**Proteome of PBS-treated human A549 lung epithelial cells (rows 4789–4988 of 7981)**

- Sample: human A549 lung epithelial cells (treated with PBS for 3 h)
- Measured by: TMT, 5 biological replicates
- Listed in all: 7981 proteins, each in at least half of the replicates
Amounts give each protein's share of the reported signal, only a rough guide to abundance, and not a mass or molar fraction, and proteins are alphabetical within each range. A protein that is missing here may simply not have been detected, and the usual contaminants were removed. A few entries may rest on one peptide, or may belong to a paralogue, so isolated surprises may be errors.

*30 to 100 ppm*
- A4D108 [0.820817588274484]
- A6NEK4 [0.868371215100275]
- A8K280 [0.570917249417249]
- A8MW01 [0.98454381119759]
- AASS [Q9UDR5]
- ACTR1B [P42025]
- AHR [P35869]
- AMMECR1 [Q9Y4X0]
- ANKRD2 [Q9GZV1]
- ARL14EP [Q8N8R7]
- ARL8A [Q96BM9]
- B2R4M5 [0.813261892036344]
- B2R9Y8 [0.765062389560962]
- B2RDA9 [0.88741667750748]
- B3KMH5 [0.425102411525211]
- B3KQK7 [0.791094634672418]
- B3KVK1 [0.920064848172928]
- BLOC1S4 [Q9NUP1]
- BLOC1S5 [Q8TDH9]
- BRMS1L [Q5PSV4]
- C15orf40 [Q8WUR7]
- CAMKK2 [Q96RR4]
- CARD8 [Q9Y2G2]
- CCNDBP1 [O95273]
- CCNH [P51946]
- CENPK [Q9BS16]
- CFAP74 [Q9C0B2]
- CHD9 [Q3L8U1]
- CIAO2B [Q9Y3D0]
- CIAO3 [Q9H6Q4]
- CINP [Q9BW66]
- CKS1B [P61024]
- CLCN3 [P51790]
- CNST [Q6PJW8]
- COQ6 [Q9Y2Z9]
- CORO1A [P31146]
- CRIP1 [P50238]
- CRIP2 [P52943]
- CRIPT [Q9P021]
- CRTC1 [Q6UUV9]
- CSNK1D [P48730]
- CST3 [P01034]
- CXorf38 [Q8TB03]
- CYTH2 [Q99418]
- DDHD2 [O94830]
- DDX59 [Q5T1V6]
- DNAJB14 [Q8TBM8]
- DPH3 [Q96FX2]
- E1P5E3 [0.645300311350127]
- ELF2 [Q15723]
- ELMOD2 [Q8IZ81]
- ELP5 [Q8TE02]
- EMC4 [Q5J8M3]
- ERCC3 [P19447]
- FARP2 [O94887]
- FBXO7 [Q9Y3I1]
- FCF1 [Q9Y324]
- FGD6 [Q6ZV73]
- FGFR1OP2 [Q9NVK5]
- FMC1 [Q96HJ9]
- FMNL2 [Q96PY5]
- FOXA2 [Q9Y261]
- FUT11 [Q495W5]
- GLRX5 [Q86SX6]
- GNB1L [Q9BYB4]
- GPR107 [Q5VW38]
- GPX4 [P36969]
- GRAMD1A [Q96CP6]
- HEMK2 [Q9Y5N5]
- HERC2 [O95714]
- HMGN3 [Q15651]
- hsa:201292 [0.842567764114769]
- hsa:25766 [0.729052486946963]
- hsa:374659 [0.809397080487478]
- hsa:4725 [0.782199080335407]
- hsa:53349 [0.878978079331942]
- hsa:54622 [0.362254427294882]
- IGSF3 [O75054]
- INPP5K [Q9BT40]
- INTS9 [Q9NV88]
- ITCH [Q96J02]
- ITPKC [Q96DU7]
- ITPRIP [Q8IWB1]
- JMY [Q8N9B5]
- KANSL2 [Q9H9L4]
- KATNAL1 [Q9BW62]
- LENG1 [Q96BZ8]
- LPCAT3 [Q6P1A2]
- MAGED1 [Q9Y5V3]
- MARK3 [P27448]
- MBIP [Q9NS73]
- MED11 [Q9P086]
- MED28 [Q9H204]
- MEN1 [O00255]
- METTL26 [Q96S19]
- MICAL1 [Q8TDZ2]
- MKKS [Q9HB66]
- MLLT11 [Q13015]
- MORC4 [Q8TE76]
- MRPS33 [Q9Y291]
- MXRA7 [P84157]
- MZT2B [Q6NZ67]
- NAA16 [Q6N069]
- NADSYN1 [Q6IA69]
- NAF1 [Q96HR8]
- NAGA [P17050]
- NAT9 [Q9BTE0]
- NDUFB8 [O95169]
- NDUFS7 [O75251]
- NEURL4 [Q96JN8]
- NFYA [P23511]
- NME7 [Q9Y5B8]
- NOL12 [Q9UGY1]
- NPAT [Q14207]
- NR0B1 [P51843]
- P3H2 [Q8IVL5]
- PARP14 [Q460N5]
- PATZ1 [Q9HBE1]
- PHC3 [Q8NDX5]
- PLCG1 [P19174]
- PNPLA6 [Q8IY17]
- POLR2L [P62875]
- POLR3K [Q9Y2Y1]
- POM121 [Q96HA1]
- PRAF2 [O60831]
- PRDM2 [Q13029]
- PRKD1 [Q15139]
- PTBP3 [O95758]
- PUM2 [Q8TB72]
- PYGO2 [Q9BRQ0]
- QTRT2 [Q9H974]
- R3HCC1L [Q7Z5L2]
- RAD18 [Q9NS91]
- RAPH1 [Q70E73]
- RASSF2 [P50749]
- RECQL5 [O94762]
- RER1 [O15258]
- RFX1 [P22670]
- RGS19 [P49795]
- RGS2 [P41220]
- RHOT1 [Q8IXI2]
- RPGR [Q92834]
- RWDD4 [Q6NW29]
- SCFD2 [Q8WU76]
- SDCCAG8 [Q86SQ7]
- SDHAF4 [Q5VUM1]
- SEC61B [P60468]
- SECISBP2L [Q93073]
- SENP1 [Q9P0U3]
- SEZ6L2 [Q6UXD5]
- SGSH [P51688]
- SIRT3 [Q9NTG7]
- SMAD2 [Q15796]
- SMG9 [Q9H0W8]
- SNX15 [Q9NRS6]
- SOWAHC [Q53LP3]
- SPOUT1 [Q5T280]
- SSH3 [Q8TE77]
- STARD7 [Q9NQZ5]
- SUFU [Q9UMX1]
- SUPT4H1 [P63272]
- SUV39H1 [O43463]
- SZRD1 [Q7Z422]
- TAB2 [Q9NYJ8]
- TAF2 [Q6P1X5]
- TANC2 [Q9HCD6]
- TAPBP [O15533]
- TBC1D10B [Q4KMP7]
- TBC1D24 [Q9ULP9]
- TCF7L2 [Q9NQB0]
- TDG [Q13569]
- TIMM17A [Q99595]
- TMEM131 [Q92545]
- TMEM237 [Q96Q45]
- TMEM97 [Q5BJF2]
- TNFRSF10B [O14763]
- TNKS2 [Q9H2K2]
- TRADD [Q15628]
- TRAPPC11 [Q7Z392]
- TRIM3 [O75382]
- TRIML2 [Q8N7C3]
- TSEN15 [Q8WW01]
- TTC9C [Q8N5M4]
- TTF2 [Q9UNY4]
- TWNK [Q96RR1]
- TYW5 [A2RUC4]
- UBN1 [Q9NPG3]
- USP26 [Q9BXU7]
- UXT [Q9UBK9]
- VAMP2 [P63027]
- VMA22 [Q96NT0]
- VPS26B [Q4G0F5]
- VPS52 [Q8N1B4]
- VPS8 [Q8N3P4]
- WFS1 [O76024]
- YPEL5 [P62699]
- ZBTB7A [O95365]
- ZNF24 [P17028]
- ZNF579 [Q8NAF0]
- ZNF592 [Q92610]